**Proteome changes after 12 hours of auxin-induced CTCF degradation in human SEM leukemia cells**

Human SEM B-ALL cells carrying an auxin-inducible degron on both copies of endogenous CTCF were treated with 500 µM auxin for 12 hours and compared with untreated cells of the same line. Auxin directs the tagged CTCF to the proteasome. CTCF is the main insulator protein that defines chromatin loops and domain boundaries.

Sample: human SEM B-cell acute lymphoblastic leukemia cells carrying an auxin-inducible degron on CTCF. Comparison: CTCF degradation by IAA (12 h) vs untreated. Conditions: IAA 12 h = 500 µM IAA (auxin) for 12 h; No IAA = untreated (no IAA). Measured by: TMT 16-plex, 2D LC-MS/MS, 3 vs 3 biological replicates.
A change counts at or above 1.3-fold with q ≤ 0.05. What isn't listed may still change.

Of 8144 proteins tested, 16 were higher and 47 lower in “IAA 12 h” than in “No IAA”.

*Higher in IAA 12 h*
- Forkhead box protein D2 (FOXD2): 2.2-fold, 3/3 agree, q=0.03
- Interferon-related developmental regulator 1 (IFRD1): 1.7-fold, 3/3 agree, q=0.02
- Sestrin-2 (SESN2): 1.5-fold, 3/3 agree, q=0.01
- Sialic acid-binding Ig-like lectin 10 (SIGLEC10): 1.5-fold, 3/3 agree, q=0.03
- FLYWCH-type zinc finger-containing protein 1 (FLYWCH1): 1.5-fold, 3/3 agree, q=0.02
- BAG family molecular chaperone regulator 3 (BAG3): 1.5-fold, 3/3 agree, q=0.02
- Dystrophia myotonica WD repeat-containing protein (DMWD): 1.5-fold, 3/3 agree, q=0.05
- Glypican-1 (GPC1): 1.5-fold, 3/3 agree, q=0.04
- Interferon-induced protein with tetratricopeptide repeats 2 (IFIT2): 1.4-fold, 3/3 agree, q=0.04
- Interferon regulatory factor 9 (IRF9): 1.4-fold, 3/3 agree, q=0.02
- B-cell antigen receptor complex-associated protein beta chain (CD79B): 1.4-fold, 3/3 agree, q=0.04
- G1/S-specific cyclin-E2 (CCNE2): 1.4-fold, 3/3 agree, q=0.04
- Voltage-dependent L-type calcium channel subunit beta-3 (CACNB3): 1.3-fold, 3/3 agree, q=0.03
- Lactadherin (MFGE8): 1.3-fold, 3/3 agree, q=0.04
- Zinc finger protein 878 (ZNF878): 1.3-fold, 3/3 agree, q=0.02
- Transcription factor E3 (TFE3): 1.3-fold, 3/3 agree, q=0.02

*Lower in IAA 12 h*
- Fibrillin-2 (FBN2): 2.6-fold, 3/3 agree, q=0.02
- DNA annealing helicase and endonuclease ZRANB3 (ZRANB3): 2.3-fold, 3/3 agree, q=0.03
- Threonylcarbamoyladenosine tRNA methylthiotransferase (CDKAL1): 1.9-fold, 3/3 agree, q=0.0008
- Amyloid-beta precursor protein (APP): 1.8-fold, 3/3 agree, q=0.01
- Protein FAM117B (FAM117B): 1.7-fold, 3/3 agree, q=0.01
- Adhesion G protein-coupled receptor L3 (ADGRL3): 1.6-fold, 3/3 agree, q=0.01
- Lysine-specific demethylase 4C (KDM4C): 1.6-fold, 3/3 agree, q=0.01
- Semaphorin-3A (SEMA3A): 1.6-fold, 3/3 agree, q=0.02
- Intermembrane lipid transfer protein VPS13B (VPS13B): 1.6-fold, 3/3 agree, q=0.01
- Protein diaphanous homolog 3 (DIAPH3): 1.6-fold, 3/3 agree, q=0.005
- Hepatocyte nuclear factor 4-gamma (HNF4G): 1.5-fold, 3/3 agree, q=0.03
- DNA repair-scaffolding protein (SPIDR): 1.5-fold, 3/3 agree, q=0.01
- Probable E3 ubiquitin-protein ligase HERC3 (HERC3): 1.5-fold, 3/3 agree, q=0.04
- Progesterone-induced-blocking factor 1 (PIBF1): 1.5-fold, 3/3 agree, q=0.02
- PH domain-containing protein (Q59EM2): 1.5-fold, 3/3 agree, q=0.01
- Nucleotide exchange factor SIL1 (SIL1): 1.4-fold, 3/3 agree, q=0.03
- Cationic amino acid transporter 2 (SLC7A2): 1.4-fold, 3/3 agree, q=0.03
- PDZ and LIM domain protein 5 (PDLIM5): 1.4-fold, 3/3 agree, q=0.03
- Potassium voltage-gated channel subfamily KQT member 5 (KCNQ5): 1.4-fold, 3/3 agree, q=0.02
- PRELI domain-containing protein 1, mitochondrial (PRELID1): 1.4-fold, 3/3 agree, q=0.03
- Rho GTPase-activating protein 15 (ARHGAP15): 1.4-fold, 3/3 agree, q=0.01
- Tripartite motif-containing protein 44 (TRIM44): 1.4-fold, 3/3 agree, q=0.02
- Sodium channel and clathrin linker 1 (SCLT1): 1.4-fold, 3/3 agree, q=0.01
- 3-hydroxy-3-methylglutaryl-coenzyme A reductase (HMGCR): 1.4-fold, 3/3 agree, q=0.03
- Protein phosphatase 1L (PPM1L): 1.4-fold, 3/3 agree, q=0.02
- Synaptotagmin-1 (SYT1): 1.4-fold, 3/3 agree, q=0.03
- Centlein (CNTLN): 1.4-fold, 3/3 agree, q=0.02
- Zinc finger protein 407 (ZNF407): 1.4-fold, 3/3 agree, q=0.01
- Protein diaphanous homolog 2 (DIAPH2): 1.4-fold, 3/3 agree, q=0.02
- Mitochondrial mRNA pseudouridine synthase RPUSD3 (RPUSD3): 1.4-fold, 3/3 agree, q=0.01
- AN1-type zinc finger protein 3 (ZFAND3): 1.4-fold, 3/3 agree, q=0.02
- Partitioning defective 3 homolog (PARD3): 1.4-fold, 3/3 agree, q=0.01
- Enigma homolog (Q59FC9): 1.4-fold, 3/3 agree, q=0.05
- Influenza virus NS1A-binding protein (IVNS1ABP): 1.4-fold, 3/3 agree, q=0.03
- Roundabout homolog 1 (ROBO1): 1.4-fold, 3/3 agree, q=0.03
- CD109 antigen (CD109): 1.4-fold, 3/3 agree, q=0.01
- Roundabout homolog 2 (ROBO2): 1.3-fold, 3/3 agree, q=0.02
- Histone-lysine N-methyltransferase SMYD3 (SMYD3): 1.3-fold, 3/3 agree, q=0.04
- Cyclin-dependent kinase 14 (CDK14): 1.3-fold, 3/3 agree, q=0.01
- Scavenger receptor class B member 1 (SCARB1): 1.3-fold, 3/3 agree, q=0.03
- Kalirin (KALRN): 1.3-fold, 3/3 agree, q=0.04
- Elongator complex protein 4 (ELP4): 1.3-fold, 3/3 agree, q=0.01
- Serologically defined colon cancer antigen 8 (SDCCAG8): 1.3-fold, 3/3 agree, q=0.03
- Glutamate receptor-interacting protein 1 (GRIP1): 1.3-fold, 3/3 agree, q=0.05
- E3 ubiquitin-protein ligase DZIP3 (DZIP3): 1.3-fold, 3/3 agree, q=0.04
- Cell division cycle-associated 7-like protein (CDCA7L): 1.3-fold, 3/3 agree, q=0.02
- Utrophin (UTRN): 1.3-fold, 3/3 agree, q=0.01

At this early point CTCF itself is only about halved, and how far it fell varied between replicates. Among the rising proteins are the interferon-pathway factors IRF9 and IFIT2 and the stress-induced SESN2 and BAG3. The falling set includes several large neuronal or adhesion-type proteins such as FBN2, APP, ADGRL3 and SEMA3A, along with the histone demethylase KDM4C.